## NCU03358 (Ketoreductase) in Neurospora crassa

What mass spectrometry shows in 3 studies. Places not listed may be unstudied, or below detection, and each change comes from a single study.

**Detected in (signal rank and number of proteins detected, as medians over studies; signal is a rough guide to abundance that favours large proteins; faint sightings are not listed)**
• conidia — no. 260 of 3600 (1 study)
• mycelium — no. 300 of 3600 (1 study)
• cultured cells — no. 850 of 3200 (2 studies, 710 to 990)